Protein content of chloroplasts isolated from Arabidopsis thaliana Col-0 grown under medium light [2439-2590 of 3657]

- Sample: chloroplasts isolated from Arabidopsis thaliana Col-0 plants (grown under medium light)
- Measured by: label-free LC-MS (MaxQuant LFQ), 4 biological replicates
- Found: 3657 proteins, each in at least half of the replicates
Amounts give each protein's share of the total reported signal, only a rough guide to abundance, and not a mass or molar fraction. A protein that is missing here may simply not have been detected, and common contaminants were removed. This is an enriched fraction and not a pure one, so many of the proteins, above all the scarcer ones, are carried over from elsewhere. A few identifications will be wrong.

Structural maintenance of chromosomes protein 3 (SMC3) [Q56YN8]: 28 ppm, usual location: nucleus and cytoplasm; EMBRYO DEFECTIVE 2765 (At2g38770) [AT2G38770]: 28 ppm; protein-protein interaction regulator family protein (AT1G15200): 28 ppm; E3 UFM1-protein ligase 1 homolog (At3g46220) [Q9LX73]: 28 ppm; Probable pectin methyltransferase QUA2 (QUA2) [Q9C9Q8]: 28 ppm, found in 3 of 4, usual location: Golgi; Conserved oligomeric Golgi complex subunit 5 (COG5) [Q9C9V9]: 28 ppm, usual location: Golgi; Calcium-transporting ATPase 1, endoplasmic reticulum-type (ECA1) [P92939]: 28 ppm, usual location: endoplasmic reticulum; Sec14p-like phosphatidylinositol transfer family protein (neoAT5G63060.11): 28 ppm; Polyadenylate-binding protein-interacting protein 4 (CID4) [Q94AM9]: 28 ppm; Cytochrome P450 71B34 (CYP71B34/CYP71B35) [Q9LIP6]: 28 ppm, usual location: membrane; Dynamin-like protein ARC5 (ARC5) [Q84N64]: 28 ppm, usual location: cytoplasm and plastid; Homogentisate solanesyltransferase, chloroplastic (HST) [Q1ACB3]: 28 ppm, found in 3 of 4, usual location: plastid and chloroplast; gonidialess A/Zuotin related factor A2 (AT3G11450.1): 28 ppm; unfertilized embryo sac 6 (AT3G03340): 28 ppm; Protein PLASTID TRANSCRIPTIONALLY ACTIVE 12, chloroplastic (PTAC12) [F4IHY7]: 28 ppm, usual location: plastid and chloroplast; Small nuclear ribonucleoprotein family protein (AT4G30330): 28 ppm; Long chain acyl-CoA synthetase 1 (LACS1) [O22898]: 28 ppm, usual location: endoplasmic reticulum; Cysteine sulfinate desulfinase/cysteine desulfurase and related enzymes (AT2G43945): 27 ppm; 5'-adenylylsulfate reductase 3, chloroplastic (APR3) [P92980]: 27 ppm, found in 3 of 4, usual location: plastid and chloroplast; Haloacid dehalogenase-like hydrolase domain-containing protein At4g39970 (At4g39970) [Q680K2]: 27 ppm, usual location: plastid and chloroplast; RNA cytidine acetyltransferase 1 (At1g10490) [Q9XIK4]: 27 ppm, usual location: nucleus and nucleolus; 2Fe-2S ferredoxin-like superfamily protein (AT4G32590): 27 ppm; Nucleic acid-binding%2C OB-fold-like protein (At2g40660) [AT2G40660]: 27 ppm; Syntaxin-51 (SYP51) [Q9SA23]: 27 ppm, usual location: Golgi and prevacuolar compartment membrane; Transducin/WD40 repeat-like superfamily protein (At2g18900) [AT2G18900]: 27 ppm; Protein kinase superfamily protein (AT5G14720): 27 ppm.
Putative L-ascorbate peroxidase 6 (APX6) [Q8GY91]: 27 ppm; Allene oxide cyclase 3, chloroplastic (AOC3) [Q9LS01]: 27 ppm, usual location: plastid and chloroplast; GroES-like zinc-binding alcohol dehydrogenase family protein (At3g56460) [AT3G56460]: 27 ppm; Fatty acid amide hydrolase (FAAH) [Q7XJJ7]: 27 ppm, usual location: endoplasmic reticulum and cell membrane; Vacuolar import/degradation%2C Vid27-related protein (At3g19240) [AT3G19240]: 27 ppm; Prefoldin subunit 2 (PFD2) [Q9LJ98]: 27 ppm, usual location: cytoplasm and nucleus; Suppressor of RPS4-RLD 1 (SRFR1) [F4JS25]: 27 ppm, found in 3 of 4, usual location: nucleus and cytoplasm; Myrosinase-binding protein 2 (F-ATMBP) [Q9SAV1]: 27 ppm; Proteasome subunit beta type-1 (PBF1) [P42742]: 27 ppm, usual location: cytoplasm and nucleus; 16S rRNA processing protein RimM family (AT5G46420): 27 ppm, found in 3 of 4; UTP--glucose-1-phosphate uridylyltransferase 1 (UGP1) [P57751]: 27 ppm, found in 3 of 4, usual location: cytoplasm; plant/protein (At3g27050) [AT3G27050]: 27 ppm; Endoglucanase 10 (At1g75680) [Q8LCP6]: 27 ppm, usual location: secreted; Glycine-rich RNA-binding protein 2, mitochondrial (RBG2) [Q9SVM8]: 27 ppm, usual location: mitochondrion and secreted; Ribosomal protein L13 family protein (AT3G01790): 27 ppm, found in 3 of 4; Protein SWOLLEN 1 (SWO1) [F4JP43]: 27 ppm, usual location: nucleus; BURP domain protein RD22 (RD22) [Q08298]: 27 ppm, found in 2 of 4; coiled-coil protein (At1g16210) [AT1G16210]: 27 ppm; ESCRT-related protein CHMP1B (CHMP1B) [Q9SSM4]: 27 ppm, usual location: cytoplasm and endosome membrane; Vacuolar protein sorting-associated protein 54, chloroplastic (VPS54) [F4JT76]: 27 ppm, found in 3 of 4, usual location: Golgi and plastid; hydroxyproline-rich glycoprotein family protein (At2g32600) [AT2G32600]: 27 ppm; Protein LIKE EARLY STARVATION, chloroplastic (LESV) [Q5EAH9]: 27 ppm, usual location: plastid and chloroplast; Glutathione reductase, cytosolic (At3g24170) [P48641]: 27 ppm, usual location: cytoplasm; Protein BOBBER 1 (BOB1) [Q9LV09]: 27 ppm, found in 3 of 4, usual location: cytoplasm and cytoplasmic granule; Kinesin-like protein KIN-14B (KIN14B) [Q9FKP4]: 27 ppm, usual location: cell membrane; wound-responsive protein-like protein (At3g07230) [AT3G07230]: 27 ppm.
Ribosomal protein S18 (AT1G07210): 27 ppm; splicing factor (At5g64270) [AT5G64270]: 27 ppm; Stromal cell-derived factor 2-like protein (SDF2) [Q93ZE8]: 27 ppm, usual location: endoplasmic reticulum; Protein THYLAKOID ASSEMBLY 8, chloroplastic (THA8) [Q9LVW6]: 27 ppm, found in 2 of 4, usual location: plastid and chloroplast; Bifunctional protein FolD 2 (FOLD2) [Q9LHH7]: 27 ppm; GPI transamidase component PIG-S-like protein (AT3G07180): 26 ppm; CBL-interacting serine/threonine-protein kinase 9 (CIPK9) [Q9MAM1]: 26 ppm, found in 3 of 4, usual location: cytoplasm and nucleus; Probable methyltransferase PMT25 (At2g34300) [Q0WT31]: 26 ppm, usual location: Golgi; Pyruvate kinase family protein (AT5G56350.1): 26 ppm; Conserved oligomeric Golgi complex subunit 3 (COG3) [F4HQ84]: 26 ppm, found in 3 of 4, usual location: Golgi; ATP-dependent DNA helicase At3g02060, chloroplastic (At3g02060) [F4JFJ3]: 26 ppm, usual location: plastid and chloroplast; Gamma carbonic anhydrase 1, mitochondrial (GAMMACA1) [Q9FWR5]: 26 ppm, found in 2 of 4, usual location: mitochondrion; 25S rRNA (cytosine-C(5))-methyltransferase NOP2A (NOP2A) [Q9FG73]: 26 ppm, found in 3 of 4, usual location: nucleus and nucleolus; CDP-diacylglycerol--glycerol-3-phosphate 3-phosphatidyltransferase 1, chloroplastic/mitochondrial (PGPS1) [O80952]: 26 ppm, found in 3 of 4, usual location: plastid and chloroplast; DNA binding protein (AT3G52170): 26 ppm; Phosphatidylglycerophosphate phosphatase 1, chloroplastic/mitochondrial (PGPP1) [Q9LXR9]: 26 ppm, usual location: plastid and chloroplast; BSD domain-containing protein (AT3G49800.1): 26 ppm; Nuclear transcription factor Y subunit C-1 (NFYC1/NFYC4) [Q9SMP0]: 26 ppm, usual location: nucleus; Probable phosphoinositide phosphatase SAC9 (SAC9) [Q7XZU0]: 26 ppm; BCCP-Like Protein 2 (neoAT3G15690.21): 26 ppm; DNA-directed RNA polymerase II subunit 2 (NRPB2) [P38420]: 26 ppm, usual location: nucleus; Probable galacturonosyltransferase 10 (GAUT10) [Q9SKT6]: 26 ppm, usual location: Golgi; Peroxidase 42 (PER42) [Q9SB81]: 26 ppm, found in 3 of 4, usual location: secreted; Alpha-xylosidase 1 (XYL1) [Q9S7Y7]: 26 ppm, usual location: secreted and cell wall; Tetratricopeptide repeat (TPR)-like superfamily protein (AT5G16280.2): 26 ppm; Nuclear pore complex protein NUP98A (NUP98A) [Q8RY25]: 26 ppm, found in 3 of 4, usual location: nucleus and nuclear pore complex.
Protein MULTIPLE CHLOROPLAST DIVISION SITE 1 (MCD1) [Q8GWA7]: 26 ppm, usual location: plastid and chloroplast; Profilin-3 (PRF3) [Q9FE63]: 26 ppm, found in 3 of 4, usual location: cytoplasm and cytoskeleton; Fasciclin-like arabinogalactan protein 2 (FLA2) [Q9SU13]: 26 ppm, usual location: cell membrane; Exocyst complex component EXO70A1 (EXO70A1) [Q9LZD3]: 26 ppm, usual location: cytoplasm and cytosol; Small ribosomal subunit protein uS15c (rps15) [P56805]: 26 ppm, found in 3 of 4, usual location: plastid and chloroplast; exocyst subunit exo70 family protein D2 (AT1G54090.1): 26 ppm; nucleoporin-like protein (At5g20200) [AT5G20200]: 26 ppm; Pectinesterase/pectinesterase inhibitor 18 (PME18) [Q1JPL7]: 26 ppm, usual location: secreted and cell wall; PLAT domain-containing protein 2 (PLAT2) [Q9SIE7]: 26 ppm, usual location: endoplasmic reticulum; rRNA biogenesis protein RRP5 (RRP5) [F4J8K6]: 26 ppm, usual location: nucleus and nucleolus; ARM repeat superfamily protein (AT3G51980): 26 ppm, found in 3 of 4; Cytochrome P450 71A22 (CYP71A22) [Q9STL1]: 26 ppm, usual location: membrane; Uncharacterized protein At3g49140 (At3g49140) [Q0WMN5]: 26 ppm; Signal peptidase complex subunit 1 (At2g22425) [Q944J0]: 26 ppm, usual location: endoplasmic reticulum; Vacuolar protein sorting-associated protein 53 A (VPS53) [Q0WQF4]: 26 ppm, usual location: cytoplasm and Golgi; transcriptional activator (DUF662) (AT5G03660): 26 ppm; Protein DETOXIFICATION 33 (DTX33) [Q9SX83]: 26 ppm, found in 2 of 4, usual location: membrane; Chaperone protein ClpC2, chloroplastic (CLPC2) [Q9SXJ7]: 26 ppm, usual location: plastid and chloroplast; Pentatricopeptide repeat-containing protein At3g53700, chloroplastic (MEE40) [Q9LFF1]: 26 ppm, usual location: plastid and chloroplast; GroES-like zinc-binding alcohol dehydrogenase family protein (AT3G15090): 26 ppm; BEL1-like homeodomain protein 1 (BLH1) [Q9SJ56]: 26 ppm, usual location: nucleus; Protein EXECUTER 1, chloroplastic (EX1) [Q93YW0]: 26 ppm, usual location: plastid and chloroplast; Tyrosine--tRNA ligase, chloroplastic/mitochondrial (EMB2768) [Q9M876]: 26 ppm, usual location: plastid and chloroplast; ER membrane protein complex subunit-like protein (Protein of unknown function DUF106%2C transmembrane) (At4g12590) [AT4G12590]: 26 ppm; 1,4-alpha-glucan-branching enzyme 2-2, chloroplastic/amyloplastic (SBE2.2) [Q9LZS3]: 26 ppm, usual location: plastid and chloroplast; Uncharacterized protein (At1g18850) [AT1G18850]: 26 ppm.
catalytics (AT4G03200): 26 ppm; Pathogenesis-related protein 5 (At1g75040) [P28493]: 26 ppm, found in 2 of 4, usual location: secreted and extracellular space; Arginine--tRNA ligase, cytoplasmic (At1g66530) [Q9C713]: 26 ppm, usual location: cytoplasm and cytosol; S-formylglutathione hydrolase (SFGH) [Q8LAS8]: 26 ppm; Hsp70-Hsp90 organizing protein 2 (HOP2) [Q5XEP2]: 26 ppm, found in 3 of 4, usual location: cytoplasm and nucleus; Acyl-coenzyme A oxidase 3, peroxisomal (ACX3) [P0CZ23]: 26 ppm, usual location: peroxisome; 4-coumarate--CoA ligase 1 (4CL1) [Q42524]: 26 ppm; Cryptochrome DASH, chloroplastic/mitochondrial (CRYD) [Q84KJ5]: 26 ppm, found in 3 of 4, usual location: plastid and chloroplast; ABC transporter C family member 4 (ABCC4) [Q7DM58]: 25 ppm, usual location: cell membrane and vacuole; GrpE protein homolog 1, mitochondrial (Mge1) [Q9FLP3]: 25 ppm, usual location: mitochondrion; Calcium-transporting ATPase 10, plasma membrane-type (ACA10) [Q9SZR1]: 25 ppm, usual location: membrane; Probable prolyl 4-hydroxylase 7 (P4H7) [Q8L970]: 25 ppm, usual location: endoplasmic reticulum; Acyl-CoA-binding domain-containing protein 2 (ACBP2/ACBP1) [Q9STP8]: 25 ppm, usual location: cell membrane and endoplasmic reticulum; ATP-dependent Clp protease proteolytic subunit-related protein 3, chloroplastic (CLPR3) [Q8L770]: 25 ppm, usual location: plastid and chloroplast; Ribonuclease III domain-containing protein RNC1, chloroplastic (RNC1) [Q9SZV0]: 25 ppm, usual location: plastid and chloroplast; GEM-like protein 5 (At5g13200) [Q9LYV6]: 25 ppm; Polypyrimidine tract-binding protein homolog 2 (At5g53180) [Q9FGL9]: 25 ppm, usual location: nucleus; Heat shock 70 kDa protein 16 (HSP70-16) [Q9SAB1]: 25 ppm; Probable eukaryotic translation initiation factor 5-1 (At1g36730) [Q9C8F1]: 25 ppm; Electron transfer flavoprotein subunit beta, mitochondrial (ETFB) [Q9LSW8]: 25 ppm, usual location: mitochondrion; Protein OVEREXPRESSOR OF CATIONIC PEROXIDASE 3 (OCP3) [Q8H0V5]: 25 ppm, found in 3 of 4, usual location: nucleus; Uncharacterized protein (AT3G50370): 25 ppm, found in 3 of 4; Splicing factor U2af large subunit A (U2AF65A) [O23212]: 25 ppm, found in 3 of 4, usual location: nucleus; (thale cress) hypothetical protein (At2g36835) [AT2G36835]: 25 ppm; Ferredoxin--nitrite reductase, chloroplastic (NIR1) [Q39161]: 25 ppm, usual location: plastid and chloroplast; Prefoldin subunit 6 (PFD6) [Q2HIK4]: 25 ppm, usual location: cytoplasm and nucleus.
3-deoxy-manno-octulosonate cytidylyltransferase, mitochondrial (KDSB) [Q9C920]: 25 ppm, usual location: mitochondrion; ABC1 atypical kinase-like domain-containing protein (At2g39190) [AT2G39190]: 25 ppm, found in 3 of 4; Adenylosuccinate synthetase, chloroplastic (PURA) [Q96529]: 25 ppm, found in 3 of 4, usual location: plastid and chloroplast; Phosphoglycerate mutase family protein (AT3G60450): 25 ppm; THO complex subunit 2 (THO2) [F4IAT2]: 25 ppm, usual location: nucleus; Serine/threonine-protein kinase BSK1 (BSK1) [Q944A7]: 25 ppm, usual location: cell membrane; Ferredoxin C 2, chloroplastic (FDC2) [Q9C7Y4]: 25 ppm, usual location: plastid and chloroplast; Large ribosomal subunit protein bL19cz (At4g17560) [Q8W463]: 25 ppm, found in 2 of 4, usual location: plastid and chloroplast; Small nuclear ribonucleoprotein family protein (AT2G47640): 25 ppm; Peroxisomal and mitochondrial division factor 1 (PMD1) [Q9LXR8]: 25 ppm, found in 3 of 4, usual location: peroxisome and mitochondrion; NSP (nuclear shuttle protein)-interacting GTPase (AT4G13350): 25 ppm; Polypyrimidine tract-binding protein homolog 3 (At1g43190) [Q6ICX4]: 25 ppm, usual location: nucleus; Zinc finger CCCH domain-containing protein 4 (At1g07360) [Q9LNV5]: 25 ppm; Protein MODIFIER OF SNC1 11 (MOS11) [Q9LZ08]: 25 ppm, usual location: nucleus and nucleoplasm; cytoplasmic tRNA export protein (At2g40730) [AT2G40730]: 25 ppm; Tudor/PWWP/MBT superfamily protein (At5g10950) [AT5G10950]: 25 ppm; UPF0426 protein At1g28150, chloroplastic (At1g28150) [Q9FZ89]: 25 ppm, found in 2 of 4, usual location: plastid and chloroplast; Ypt/Rab-GAP domain of gyp1p superfamily protein (AT3G55020): 25 ppm, found in 3 of 4; LATERAL ROOT STIMULATOR 1 (AT3G05090.3): 24 ppm; Methionine--tRNA ligase, cytoplasmic (At4g13780) [Q9SVN5]: 24 ppm, usual location: cytoplasm and cytosol; UDP-sulfoquinovose synthase, chloroplastic (SQD1) [O48917]: 24 ppm, usual location: plastid and chloroplast; Glutamate--glyoxylate aminotransferase 2 (GGAT2) [Q9S7E9]: 24 ppm, usual location: peroxisome.